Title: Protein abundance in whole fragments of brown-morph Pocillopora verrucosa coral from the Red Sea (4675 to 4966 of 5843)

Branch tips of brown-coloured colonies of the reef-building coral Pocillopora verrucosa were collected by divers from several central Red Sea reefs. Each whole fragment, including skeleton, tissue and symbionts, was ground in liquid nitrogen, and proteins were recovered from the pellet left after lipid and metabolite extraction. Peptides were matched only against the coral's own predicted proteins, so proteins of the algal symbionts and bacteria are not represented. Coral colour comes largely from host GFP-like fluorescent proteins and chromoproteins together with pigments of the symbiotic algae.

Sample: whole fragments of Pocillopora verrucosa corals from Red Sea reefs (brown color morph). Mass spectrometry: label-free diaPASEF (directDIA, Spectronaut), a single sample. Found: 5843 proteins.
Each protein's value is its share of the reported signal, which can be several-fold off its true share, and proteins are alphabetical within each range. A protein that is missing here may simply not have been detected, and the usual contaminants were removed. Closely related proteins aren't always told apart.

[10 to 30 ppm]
- Pver_g10144.t1
- Uncharacterized protein (Pver_g10211.t1)
- Death domain-containing protein (Pver_g10457.t2)
- Transmembrane emp24 domain-containing protein 7 (p24 family protein gamma-3) (p24gamma3) (p27) (Pver_g10547.t1)
- Splicing factor 3B subunit 3 (Pre-mRNA-splicing factor SF3b 130 kDa subunit) (SF3b130) (Spliceosome-associated protein 130) (SAP 130) (Pver_g10573.t1.1.5de5ca6f)
- Protein jagunal homolog 1 (Pver_g10635.t1)
- Vacuolar protein sorting-associated protein VTA1 homolog (SKD1-binding protein 1) (SBP1) (Pver_g10639.t1)
- Erythroferrone (Complement C1q tumor necrosis factor-related protein 15) (Myonectin) (Pver_g10687.t1)
- TBC1 domain family member 22B (Pver_g10739.t1)
- Uncharacterized protein (Pver_g1075.t1)
- 2-oxoglutarate-dependent dioxygenase ecdK (EC 1.14.-.-) (Echinocandin B biosynthetic cluster protein K) (Pver_g10914.t1)
- DnaJ homolog subfamily B member 6 (Heat shock protein J2) (HSJ-2) (Hsp40 homolog) (MRJ) (MSJ-1) (Pver_g10915.t1)
- Zona pellucida sperm-binding protein 2 (Zona pellucida glycoprotein 2) (Zp-2) (Zona pellucida protein A) (Pver_g10923.t1)
- Ubiquitin carboxyl-terminal hydrolase 20 (EC 3.4.19.12) (Deubiquitinating enzyme 20) (Ubiquitin thioesterase 20) (Ubiquitin-specific-processing protease 20) (Pver_g11087.t2)
- Lipase maturation factor 2 (Pver_g11118.t2)
- Integrator complex subunit 6 (Int6) (DBI-1) (Protein DDX26) (Protein deleted in cancer 1) (DICE1) (Pver_g1121.t1)
- Uncharacterized protein (Pver_g11294.t1)
- Retinol dehydrogenase 8 (EC 1.1.1.300) (Photoreceptor outer segment all-trans retinol dehydrogenase) (Pver_g11722.t1)
- Hemicentin-1 (Fibulin-6) (FIBL-6) (Pver_g11734.t1)
- Pver_g11747.t1
- DELTA-alicitoxin-Pse2b (DELTA-ALTX-Pse2b) (Toxin PsTX-60B) (PTX60B) (Pver_g11819.t1)
- Oncoprotein-induced transcript 3 protein (Pver_g11840.t1)
- Gamma-aminobutyric acid type B receptor subunit 1 (GABA-B receptor 1) (GABA-B-R1) (GABA-BR1) (GABABR1) (Gb1) (Pver_g11859.t1)
- Pver_g1187.t1
- Growth arrest-specific protein 6 (GAS-6) (AXL receptor tyrosine kinase ligand) (Pver_g11984.t1.1.5de5ca90)
- Cancer-related nucleoside-triphosphatase (NTPase) (EC 3.6.1.15) (Nucleoside triphosphate phosphohydrolase) (Pver_g12063.t1)
- E3 ubiquitin-protein ligase TRIM71 (EC 2.3.2.27) (Protein lin-41 homolog) (RING-type E3 ubiquitin transferase TRIM71) (Tripartite motif-containing protein 71) (Pver_g12140.t1)
- TBC1 domain family member 4 (Akt substrate of 160 kDa) (AS160) (Pver_g12214.t1)
- Pver_g12268.t1
- Iduronate 2-sulfatase (EC 3.1.6.13) (Alpha-L-iduronate sulfate sulfatase) (Pver_g12474.t1)
- Calmodulin (CaM) (Pver_g12486.t1)
- E3 ubiquitin-protein ligase TRIM71 (EC 2.3.2.27) (Protein lin-41 homolog) (RING-type E3 ubiquitin transferase TRIM71) (Tripartite motif-containing protein 71) (Pver_g12573.t2)
- DnaJ homolog subfamily B member 9 (Endoplasmic reticulum DNA J domain-containing protein 4) (ER-resident protein ERdj4) (ERdj4) (mDj7) (Pver_g12602.t1)
- UPF0047 protein C4A8.02c (Pver_g12756.t1)
- Uncharacterized protein F54F2.9 (Pver_g12952.t2)
- Pver_g1301.t1
- Polyhomeotic-like protein 1 (hPH1) (Early development regulatory protein 1) (Pver_g13011.t1)
- Uncharacterized protein (Pver_g13085.t2)
- Pver_g1312.t1
- Mitochondrial import inner membrane translocase subunit Tim9 (Pver_g1331.t1)
- Chromodomain-helicase-DNA-binding protein 1 (CHD-1) (EC 3.6.4.12) (ATP-dependent helicase CHD1) (Pver_g13408.t1)
- Uncharacterized protein (Pver_g13479.t1)
- Serine/threonine/tyrosine-protein kinase HT1 (EC 2.7.10.1) (EC 2.7.11.1) (High leaf temperature protein 1) (Pver_g13554.t2)
- Splicing factor 3B subunit 4 (Pre-mRNA-splicing factor SF3b 49 kDa subunit) (Spliceosome-associated protein 49) (SAP 49) (Pver_g13595.t1)
- Pver_g13642.t1
- HBS1-like protein (Pver_g13661.t1)
- Uncharacterized protein (Pver_g13982.t1)
- Putative serine/threonine-protein kinase (Pver_g14036.t1)
- Voltage-dependent L-type calcium channel subunit beta-4 (CAB4) (Calcium channel voltage-dependent subunit beta 4) (Pver_g14070.t1)
- Collagen alpha-5(VI) chain (Collagen alpha-1(XXIX) chain) (von Willebrand factor A domain-containing protein 4) (Pver_g14113.t1)
- Histone deacetylase 4 (HD4) (EC 3.5.1.98) (Pver_g14392.t1)
- Uncharacterized protein (Pver_g14406.t1)
- MIEAP domain-containing protein (Pver_g1443.t1)
- Uncharacterized protein (Pver_g14518.t1)
- E3 ubiquitin-protein ligase NEDD4-like (EC 2.3.2.26) (HECT-type E3 ubiquitin transferase NED4L) (NEDD4.2) (Nedd4-2) (Pver_g14525.t1)
- Pver_g14528.t1
- Tetratricopeptide repeat protein 21B (TPR repeat protein 21B) (Intraflagellar transport 139 homolog) (Pver_g14537.t1)
- Dynein heavy chain-like protein PF11_0240 (Pver_g14697.t1)
- Phospholipid scramblase 2 (PL scramblase 2) (Ca(2+)-dependent phospholipid scramblase 2) (Pver_g14760.t1)
- Transmembrane protein 131 (Protein RW1) (Pver_g14797.t1)
- Endonuclease G, mitochondrial (Endo G) (EC 3.1.30.-) (Pver_g14831.t1)
- Heat shock 70 kDa protein 12B (Pver_g14858.t1)
- Uncharacterized protein (Pver_g14944.t1)
- Fibropellin-1 (Epidermal growth factor-related protein 1) (Fibropellin-I) (SpEGF I) (UEGF-1) (Pver_g15206.t1)
- Mitogen-activated protein kinase kinase kinase 7 (EC 2.7.11.25) (Transforming growth factor-beta-activated kinase 1) (TGF-beta-activated kinase 1) (Pver_g15254.t1)
- Calcium/calmodulin-dependent protein kinase type II subunit delta (CaM kinase II subunit delta) (CaMK-II subunit delta) (EC 2.7.11.17) (Pver_g15326.t2)
- Nuclease C1 (Pver_g15364.t1)
- DNA polymerase epsilon subunit 3 (DNA polymerase II subunit 3) (Pver_g15388.t1)
- YLP motif-containing protein 1 (Nuclear protein ZAP3) (ZAP113) (Pver_g1544.t1)
- SH3 and PX domain-containing protein 2A (Five SH3 domain-containing protein) (SH3 multiple domains protein 1) (Tyrosine kinase substrate with five SH3 domains) (Pver_g15505.t1)
- MAU2 chromatid cohesion factor homolog (Cohesin loading complex subunit SCC4 homolog) (Pver_g15509.t2)
- Pre-mRNA-splicing factor CWC22 homolog (Nucampholin homolog) (Pver_g1558.t1)
- Importin subunit beta-1 (Importin-90) (Karyopherin subunit beta-1) (Nuclear factor p97) (Pore targeting complex 97 kDa subunit) (PTAC97) (Pver_g15599.t1)
- Mothers against decapentaplegic homolog 5 (MAD homolog 5) (Mothers against DPP homolog 5) (Dwarfin-C) (Dwf-C) (SMAD family member 5) (SMAD 5) (Smad5) (mSmad5) (Pver_g15642.t1)
- SH3 and cysteine-rich domain-containing protein 3 (Pver_g15693.t1)
- Hydroxymethylglutaryl-CoA synthase, mitochondrial (Pver_g15757.t1)
- Thioredoxin domain-containing protein 12 (EC 1.8.4.2) (Pver_g15813.t1)
- Fibrillin-2 (Pver_g15908.t1)
- Toll-like receptor 1 (Toll/interleukin-1 receptor-like protein) (TIL) (CD antigen CD281) (Pver_g15928.t1)
- 39S ribosomal protein L17, mitochondrial (L17mt) (MRP-L17) (Pver_g15978.t1)
- Beta_helix domain-containing protein (Pver_g16051.t1)
- Neurogenic locus notch homolog protein 1 (Notch 1) (Pver_g16058.t1)
- UPF0728 protein C10orf53 homolog (Pver_g16145.t1)
- Nitric oxide synthase-interacting protein (E3 ubiquitin-protein ligase NOSIP) (EC 2.3.2.27) (RING-type E3 ubiquitin transferase NOSIP) (Pver_g16173.t1)
- Far upstream element-binding protein 1 (FBP) (FUSE-binding protein 1) (Pver_g16253.t2)
- Vacuolar protein sorting-associated protein 16 homolog (Pver_g16298.t2)
- Leukotriene A-4 hydrolase (LTA-4 hydrolase) (EC 3.3.2.6) (Leukotriene A(4) hydrolase) (Pver_g16312.t1)
- AP-3 complex subunit delta-1 (AP-3 complex subunit delta) (Adaptor-related protein complex 3 subunit delta-1) (Delta-adaptin) (Pver_g16342.t1)
- E3 ubiquitin-protein ligase TRIM71 (EC 2.3.2.27) (Protein lin-41 homolog) (RING-type E3 ubiquitin transferase TRIM71) (Tripartite motif-containing protein 71) (Pver_g1645.t1)
- Acidic phospholipase A2 DE-III (svPLA2) (EC 3.1.1.4) (Phosphatidylcholine 2-acylhydrolase) (Pver_g16558.t1)
- Ephrin-B2 (EPH-related receptor tyrosine kinase ligand 5) (LERK-5) (HTK ligand) (HTK-L) (Pver_g16559.t1)
- Peptidase M20 domain-containing protein 2 (Aminoacylase-1-like protein 2) (Pver_g16710.t1)
- Uncharacterized protein (Pver_g16724.t1)
- Pver_g16787.t1
- ADP-ribosylation factor 3 (Pver_g16843.t1)
- Coiled-coil domain-containing protein 173 (Pver_g16903.t1)
- Actin-1 (Pver_g1695.t1)
- Multivesicular body subunit 12A (ESCRT-I complex subunit MVB12A) (Protein FAM125A) (Pver_g17004.t1)
- Furin (EC 3.4.21.75) (Dibasic-processing enzyme) (Paired basic amino acid residue-cleaving enzyme) (PACE) (Prohormone convertase 3) (Pver_g17093.t2)
- Probable serine/threonine-protein kinase DDB_G0271682 (EC 2.7.11.1) (Pver_g17103.t1)
- Proteasome activator complex subunit 3 (Activator of multicatalytic protease subunit 3) (Proteasome activator 28 subunit gamma) (PA28g) (PA28gamma) (Pver_g17131.t1)
- EGF-like repeat and discoidin I-like domain-containing protein 3 (Developmentally-regulated endothelial cell locus 1 protein) (Integrin-binding protein DEL1) (Pver_g17247.t1.1.5de5cb0b)
- POC1 centriolar protein homolog A (WD repeat-containing protein 51A) (Pver_g17311.t1)
- Uncharacterized protein F13E9.13, mitochondrial (Pver_g17367.t1)
- Low-density lipoprotein receptor-related protein 8 (LRP-8) (Apolipoprotein E receptor 2) (Pver_g1739.t1)
- Adenylate kinase 8 (AK 8) (EC 2.7.4.3) (EC 2.7.4.6) (ATP-AMP transphosphorylase 8) (Pver_g17546.t1)
- Uridine 5'-monophosphate synthase (UMP synthase) (Pver_g17567.t1)
- Serine/arginine-rich splicing factor 4 (Splicing factor, arginine/serine-rich 4) (Pver_g17638.t1)
- Uncharacterized protein (Pver_g1790.t1)
- IST1 homolog (Pver_g18140.t1)
- Ankyrin repeat domain-containing protein 13B (Pver_g18151.t1)
- Serine/threonine-protein kinase D1 (EC 2.7.11.13) (Protein kinase C mu type) (Protein kinase D) (nPKC-D1) (nPKC-mu) (Pver_g18166.t1)
- Mucin-like protein (Pver_g18171.t1)
- Pseudouridine-5'-phosphate glycosidase (PsiMP glycosidase) (EC 4.2.1.70) (Pver_g18436.t1)
- Isatin hydrolase (EC 3.5.2.20) (Isatin amidohydrolase) (Isatin hydrolase isoform b) (IH-b) (Pver_g18491.t1)
- Nibrin (Nijmegen breakage syndrome protein 1 homolog) (Pver_g18586.t1)
- Adhesion G protein-coupled receptor E2 (EGF-like module receptor 1) (EGF-like module-containing mucin-like hormone receptor-like 1) (EMR1 hormone receptor) (Pver_g18646.t2)
- Putative IQ motif and ankyrin repeat domain-containing protein LOC642574 homolog (Pver_g18869.t1)
- Stress-associated endoplasmic reticulum protein 2 (Ribosome-associated membrane protein RAMP4-2) (Pver_g1917.t1)
- Probable serine/threonine-protein kinase qkgA (EC 2.7.11.1) (Quick growth protein qkgA) (Ras of complex proteins and C-terminal of roc 2) (Pver_g19361.t2)
- Pver_g1938.t1
- GTPase IMAP family member 4 (Immunity-associated nucleotide 1 protein) (IAN-1) (hIAN1) (Immunity-associated protein 4) (Pver_g19631.t1)
- Probable deoxyribonuclease RhsB (EC 3.1.-.-) (DNase RhsB) (Toxin RhsB) (Pver_g20089.t1)
- Ficolin-1 (Collagen/fibrinogen domain-containing protein 1) (Ficolin-A) (Ficolin-alpha) (M-ficolin) (Pver_g20286.t1)
- Pver_g20725.t1
- Arpin (Pver_g20794.t1)
- Muscle, skeletal receptor tyrosine-protein kinase (Pver_g21346.t1)
- PAX-interacting protein 1 (PAX transactivation activation domain-interacting protein) (Pver_g2201.t1)
- Protoporphyrinogen oxidase (PPO) (EC 1.3.3.4) (Pver_g2220.t1)
- GRIP and coiled-coil domain-containing protein 2 (185 kDa Golgi coiled-coil protein) (GCC185) (Pver_g2232.t1)
- Enoyl-[acyl-carrier-protein] reductase, mitochondrial (EC 1.3.1.104) (2-enoyl thioester reductase) (Nuclear receptor-binding factor 1) (NRBF-1) (Pver_g225.t1)
- Sorting nexin-29 (Pver_g2270.t2)
- uncharacterized protein C6orf163 homolog (Pver_g22767.t1)
- Eukaryotic translation initiation factor 5 (eIF-5) (Pver_g22804.t1.1.5de5cb49)
- Cilia- and flagella-associated protein 47 (Pver_g22885.t1)
- Coiled-coil domain-containing protein 134 (Pver_g23091.t1)
- Protein SGT1 homolog (Suppressor of G2 allele of SKP1 homolog) (Pver_g23157.t1)
- G-protein-signaling modulator 2 (Mosaic protein LGN) (Pver_g23174.t1)
- Proline-serine-threonine phosphatase-interacting protein 2 (PEST phosphatase-interacting protein 2) (Pver_g23183.t1)
- Endoplasmic reticulum-Golgi intermediate compartment protein 3 (Pver_g23207.t1)
- Pver_g23254.t1
- Caspase-3 (CASP-3) (EC 3.4.22.56) (Apopain) (Cysteine protease CPP32) (Pver_g23269.t1)
- Forkhead-associated domain-containing protein 1 (FHA domain-containing protein 1) (Pver_g2349.t2)
- Four-domain proteases inhibitor (McaPI) (Pver_g23537.t1)
- Calpain-7 (EC 3.4.22.-) (PalB homolog) (PalBH) (Pver_g2425.t1)
- Fibroblast growth factor receptor 3 (FGFR-3) (EC 2.7.10.1) (CD antigen CD333) (Pver_g2462.t1)
- Serine/threonine-protein kinase Chk2 (EC 2.7.11.1) (CHK2 checkpoint homolog) (Cds1 homolog) (Hucds1) (hCds1) (Checkpoint kinase 2) (Pver_g253.t1)
- uncharacterized protein LOC106158461 (Pver_g25583.t1)
- Retinol dehydrogenase 8 (EC 1.1.1.300) (Photoreceptor outer segment all-trans retinol dehydrogenase) (Short chain dehydrogenase/reductase family 28C member 2) (Pver_g2560.t1)
- Cytohesin-1 (PH, SEC7 and coiled-coil domain-containing protein 1) (SEC7 homolog B2-1) (Pver_g25636.t1)
- Nephrocystin-3 (Pver_g25658.t1)
- Uncharacterized skeletal organic matrix protein 5 (Uncharacterized SOMP-5) (Pver_g25805.t1)
- Cytochrome b561 and DOMON domain-containing protein At3g07570 (Protein b561A.tha11) (Pver_g25821.t1)
- Pver_g25907.t1
- Prominin-1-A (Prominin-like protein 1) (Pver_g26001.t1)
- Pver_g26045.t1
- G patch domain-containing protein 1 (Pver_g26052.t1)
- P protein (Melanocyte-specific transporter protein) (Pink-eyed dilution protein homolog) (Pver_g26096.t2)
- Pver_g26099.t1
- Repetitive proline-rich cell wall protein 2 (Pver_g26256.t1)
- Excitatory amino acid transporter 3 (Excitatory amino-acid carrier 1) (Sodium-dependent glutamate/aspartate transporter 3) (Solute carrier family 1 member 1) (Pver_g26260.t1)
- Kinesin-like protein KIF16B (Pver_g26418.t1)
- Translocase of chloroplast 34 homolog, chloroplastic (Cr-TOC34) (TOC34p) (EC 3.6.5.-) (Pver_g2646.t1)
- Putative sulfiredoxin (EC 1.8.98.2) (Pver_g26460.t1)
- Protein PRRC1 (Proline-rich and coiled-coil-containing protein 1) (Pver_g26468.t1)
- Titin (EC 2.7.11.1) (Connectin) (Rhabdomyosarcoma antigen MU-RMS-40.14) (Pver_g26801.t1)
- Uncharacterized protein TM_0508 (Pver_g2685.t1)
- NEDD8-conjugating enzyme Ubc12 (EC 2.3.2.-) (NEDD8 carrier protein) (Ubiquitin-conjugating enzyme E2 M) (Pver_g2774.t1)
- Pver_g2818.t1
- Potassium voltage-gated channel subfamily A member 1 (RBKI) (RCK1) (Voltage-gated potassium channel subunit Kv1.1) (Pver_g2821.t2)
- P2X purinoceptor 4 (P2X4) (ATP receptor) (Purinergic receptor) (Pver_g295.t1)
- Probable RNA-dependent RNA polymerase SHL2 (EC 2.7.7.48) (Protein SHOOTLESS 2) (Pver_g2962.t1)
- Low-density lipoprotein receptor-related protein 4 (LRP-4) (Multiple epidermal growth factor-like domains 7) (Pver_g3008.t1)
- Extracellular calcium-sensing receptor (CaSR) (Parathyroid cell calcium-sensing receptor) (BoPCaR1) (PCaR1) (Pver_g3162.t1)
- LisH domain-containing protein FOPNL (FGFR1OP N-terminal-like protein) (FOP-related protein of 20 kDa) (Pver_g3294.t1)
- Pver_g3331.t2
- Ran-binding protein 9 (RanBP9) (Pver_g336.t1)
- Kinesin-like protein KIN-4A (GhKINESIN-4A) (Pver_g3519.t1)
- eEF1A lysine and N-terminal methyltransferase (eEF1A-KNMT) (Methyltransferase-like protein 13) (Pver_g3540.t1)
- Calcium/calmodulin-dependent protein kinase type II subunit delta (CaM kinase II subunit delta) (CaMK-II subunit delta) (EC 2.7.11.17) (Pver_g3645.t1)
- Dickkopf-related protein 3 (Dickkopf-3) (Dkk-3) (hDkk-3) (Pver_g3658.t1)
- Aggrecan core protein (Cartilage-specific proteoglycan core protein) (CSPCP) (Pver_g3685.t1)
- AH receptor-interacting protein (AIP) (Aryl-hydrocarbon receptor-interacting protein) (Pver_g3727.t1)
- tRNA (adenine(58)-N(1))-methyltransferase catalytic subunit TRMT61A (EC 2.1.1.220) (Pver_g3845.t1)
- Dynein intermediate chain 3, ciliary (Pver_g3928.t1)
- CD151 antigen (GP27) (Membrane glycoprotein SFA-1) (Platelet-endothelial tetraspan antigen 3) (PETA-3) (Tetraspanin-24) (Tspan-24) (CD antigen CD151) (Pver_g3931.t1)
- Nuclear pore complex protein Nup50 (50 kDa nucleoporin) (Nuclear pore-associated protein 60 kDa-like) (Nucleoporin Nup50) (Pver_g3939.t1)
- Pver_g3941.t1
- Zinc transporter ZIP10 (Solute carrier family 39 member 10) (Zrt- and Irt-like protein 10) (ZIP-10) (Pver_g3966.t2)
- Inhibitor of growth protein 1 (Pver_g397.t1)
- Inositol polyphosphate 1-phosphatase (IPP) (IPPase) (EC 3.1.3.57) (Pver_g3979.t1)
- Pver_g4098.t1
- Uncharacterized protein (Pver_g4172.t1)
- Uncharacterized protein (Pver_g4257.t1)
- FTS and Hook-interacting protein homolog (FHIP) (Protein FAM160A2) (Pver_g4268.t2)
- Hatching enzyme (HE) (HEZ) (EC 3.4.24.12) (Envelysin) (Sea-urchin-hatching proteinase) (Pver_g4492.t1)
- Cleavage stimulation factor subunit 3 (CF-1 77 kDa subunit) (Cleavage stimulation factor 77 kDa subunit) (CSTF 77 kDa subunit) (CstF-77) (Pver_g451.t1)
- Sarcosine dehydrogenase, mitochondrial (SarDH) (EC 1.5.8.3) (Pver_g4563.t1)
- Neurogenic locus notch homolog protein 1 (Notch 1) (Pver_g482.t1)
- Ubiquitin carboxyl-terminal hydrolase 15 (EC 3.4.19.12) (Deubiquitinating enzyme 15) (Ubiquitin thioesterase 15) (Ubiquitin-specific-processing protease 15) (Pver_g4930.t1)
- Uncharacterized protein (Pver_g4950.t2)
- Protein EFR3 homolog B (Pver_g4970.t1)
- UPF0462 protein C4orf33 homolog (Pver_g4994.t1)
- Ig-like domain-containing protein (Pver_g50.t1)
- Uncharacterized protein (Pver_g5044.t1)
- Serine/threonine-protein kinase ULK4 (EC 2.7.11.1) (Unc-51-like kinase 4) (Pver_g5154.t1)
- Pver_g5256.t1
- RNA polymerase II-associated factor 1 homolog (Pver_g5282.t1)
- L-rhamnose mutarotase (EC 5.1.3.32) (Rhamnose 1-epimerase) (Type-3 mutarotase) (Pver_g5288.t1)
- Fibropellin-1 (Epidermal growth factor-related protein 1) (Fibropellin-I) (SpEGF I) (UEGF-1) (Pver_g5410.t2)
- Acyl-CoA dehydrogenase family member 11 (ACAD-11) (EC 1.3.8.-) (Pver_g5579.t1)
- Allantoicase (EC 3.5.3.4) (Allantoate amidinohydrolase) (Pver_g5616.t1)
- Fibroblast growth factor receptor 1 (FGFR-1) (bFGF-R-1) (EC 2.7.10.1) (Basic fibroblast growth factor receptor 1) (Tyrosine kinase receptor CEK1) (Pver_g5743.t1)
- Neuroguidin (Centromere accumulated nuclear protein 1) (CANu1) (EIF4E-binding protein) (Pver_g5811.t1)
- NAD-dependent protein deacetylase sirtuin-2 (EC 2.3.1.286) (Regulatory protein SIR2 homolog 2) (SIR2-like protein 2) (Pver_g5819.t1)
- Conserved oligomeric Golgi complex subunit 5 (COG complex subunit 5) (Component of oligomeric Golgi complex 5) (Pver_g5922.t1)
- Peptidase M20 domain-containing protein 2 (Aminoacylase-1-like protein 2) (Pver_g593.t1)
- High-affinity choline transporter 1 (Pver_g6009.t1)
- Ras-related protein RabC (Pver_g606.t1)
- Uncharacterized protein (Pver_g6066.t1)
- Unconventional myosin-IXb (Unconventional myosin-9b) (Pver_g6175.t1)
- PAX3- and PAX7-binding protein 1 (GC-rich sequence DNA-binding factor 1) (Pver_g6176.t2)
- Pver_g6274.t1
- NIF3-like protein 1 (Pver_g6278.t2)
- WD repeat-containing protein 13 (Pver_g6336.t1)
- Meiosis expressed gene 1 protein homolog (Pver_g6343.t1)
- Beta-hexosaminidase 1 (EC 3.2.1.52) (Beta-GlcNAcase 1) (Beta-N-acetylhexosaminidase 1) (Beta-hexosaminidase 2) (AtHEX2) (N-acetyl-beta-glucosaminidase 1) (Pver_g6357.t1)
- Pleckstrin homology domain-containing family G member 5 (PH domain-containing family G member 5) (Guanine nucleotide exchange factor 720) (GEF720) (Pver_g6420.t2)
- F-box/WD repeat-containing protein 7 (F-box and WD-40 domain-containing protein 7) (Pver_g6450.t1)
- Target of rapamycin complex subunit lst8 (TORC subunit lst8) (G protein beta subunit-like) (Gable) (Protein GbetaL) (MTOR associated protein, LST8 homolog) (Pver_g6509.t1)
- Cleavage and polyadenylation specificity factor subunit 6 (Pver_g6630.t2)
- Cytochrome P450 3A29 (EC 1.14.14.1) (CYPIIIA29) (Pver_g6767.t1)
- GRB2-associated-binding protein 1 (GRB2-associated binder 1) (Growth factor receptor bound protein 2-associated protein 1) (Pver_g6823.t1)
- Hemicentin-1 (Fibulin-6) (FIBL-6) (Pver_g6852.t1)
- Probable tubulin polyglutamylase TTLL2 (EC 6.-.-.-) (Tubulin--tyrosine ligase-like protein 2) (Pver_g6889.t2)
- Cytokine receptor-like factor 3 (Pver_g696.t1)
- Uncharacterized protein (Pver_g6969.t1)
- Collagen alpha-1(XII) chain (Fibrochimerin) (Pver_g6985.t1)
- NADP-dependent malic enzyme (NADP-ME) (EC 1.1.1.40) (Pver_g7028.t1)
- Slit homolog 3 protein (Slit-3) (Multiple epidermal growth factor-like domains protein 5) (Multiple EGF-like domains protein 5) (Pver_g7057.t1)
- Cell division cycle-associated 7-like protein (Protein JPO2) (Transcription factor RAM2) (Pver_g7114.t3)
- Metalloendopeptidase (EC 3.4.24.-) (Pver_g7189.t1)
- Probable ubiquitin-conjugating enzyme E2 R521 (EC 2.3.2.23) (E2 ubiquitin-conjugating enzyme R521) (Ubiquitin carrier protein) (Ubiquitin-protein ligase) (Pver_g7238.t1)
- Inositol 1,4,5-trisphosphate receptor (ApIP3R) (Pver_g7279.t2)
- Uncharacterized protein (Pver_g7492.t1)
- Putative OPA3-like protein CG13603 (Pver_g7529.t1)
- N6-adenosine-methyltransferase non-catalytic subunit (Methyltransferase-like protein 14) (Pver_g7600.t1)
- Doublesex- and mab-3-related transcription factor A2 (Doublesex- and mab-3-related transcription factor 5) (Pver_g7746.t1)
- Pver_g7856.t1
- Protein NCBP2AS2 homolog (Pver_g7884.t1)
- Fibropellin-1 (Epidermal growth factor-related protein 1) (Fibropellin-I) (SpEGF I) (UEGF-1) (Pver_g8.t1)
- Uncharacterized protein (Pver_g8016.t1)
- Uncharacterized protein (Pver_g8038.t1)
- GTP-binding protein A (Pver_g8069.t2)
- Ribosomal RNA processing protein 1-like B (Pver_g8143.t1)
- Transportin-1 (Importin beta-2) (Karyopherin beta-2) (Pver_g8174.t1)
- U4/U6.U5 tri-snRNP-associated protein 2 (Inactive ubiquitin-specific peptidase 39) (Pver_g8212.t2)
- Zinc finger Ran-binding domain-containing protein 2 (Pver_g837.t1)
- Myeloid differentiation primary response protein MyD88 (Pver_g8403.t1)
- Decapping and exoribonuclease protein (DXO) (EC 3.1.13.-) (EC 3.6.1.-) (Dom-3 homolog Z) (Pver_g8487.t1)
- Septin-2B (Pver_g8596.t1)
- Pver_g8618.t1
- Chloride channel CLIC-like protein 1 (Mid-1-related chloride channel protein 1) (Pver_g862.t1)
- Pver_g8643.t1
- Zinc finger CCCH domain-containing protein 15 (p48ZnF) (Pver_g8687.t1)
- Coiled-coil domain-containing protein 138 (Pver_g8797.t1.1.5de5ca3d)
- Stress-induced-phosphoprotein 1 (STI1) (Hsc70/Hsp90-organizing protein) (Hop) (Pver_g8846.t2)
- Protein PBDC1 (Polysaccharide biosynthesis domain-containing protein 1) (Pver_g8898.t1)
- Exportin-1 (Exp1) (Chromosome region maintenance 1 protein homolog) (Pver_g8968.t1)
- Angiopoietin-related protein 7 (Angiopoietin-like protein 7) (Pver_g9015.t1)
- Kelch-like ECH-associated protein 1B (Pver_g9093.t2)
- C-type lectin domain family 17, member A (Prolectin) (Pver_g9169.t1)
- Metal-response element-binding transcription factor 2 (Metal regulatory transcription factor 2) (Pver_g9190.t1)
- Cleavage and polyadenylation specificity factor subunit 2 (Cleavage and polyadenylation specificity factor 100 kDa subunit) (CPSF 100 kDa subunit) (Pver_g9315.t1)
- Collagen alpha-1(XII) chain (Pver_g9405.t1)
- PX domain-containing protein kinase-like protein (Modulator of Na,K-ATPase) (MONaKA) (Pver_g9442.t1)
- Lysine-specific demethylase 8 (EC 1.14.11.27) (JmjC domain-containing protein 5) (Jumonji domain-containing protein 5) (Pver_g9486.t1)
- Pver_g9522.t1
- PSME3-interacting protein (NEFA-interacting nuclear protein NIP30) (PA28G-interacting protein) (Pver_g9546.t1)
- Profilin-2 (Basic profilin) (Profilin II) (Pver_g9576.t1)
- A disintegrin and metalloproteinase with thrombospondin motifs 16 (ADAM-TS 16) (ADAM-TS16) (ADAMTS-16) (EC 3.4.24.-) (Pver_g9582.t2)
- Protein O-linked-mannose beta-1,2-N-acetylglucosaminyltransferase 1 (POMGnT1) (EC 2.4.1.-) (Pver_g9653.t1)
- Pver_g9690.t1
- NAD-dependent protein deacetylase sirtuin-3, mitochondrial (hSIRT3) (EC 2.3.1.286) (Regulatory protein SIR2 homolog 3) (SIR2-like protein 3) (Pver_g9788.t1)
- Protein Shroom2 (Apical-like protein) (Protein APXL) (Pver_g9808.t1)
- Dysferlin (Dystrophy-associated fer-1-like protein) (Fer-1-like protein 1) (Pver_g9810.t1)
- G protein-coupled receptor kinase 5 (EC 2.7.11.16) (G protein-coupled receptor kinase GRK5) (Pver_g9812.t1)
- Pver_g983.t1
- Nuclear pore complex protein Nup98-Nup96 (Pver_novel_model_37_5de57afd)
- 6-pyruvoyl tetrahydrobiopterin synthase (PTP synthase) (PTPS) (EC 4.2.3.12) (Pver_novel_model_406_5de57afd)
- Guanine nucleotide-binding protein-like 3-like protein (Pver_novel_model_491_5de57afd)
- Protein Wnt-5a (Pver_split_gene_g2081-g2081.t1-m88)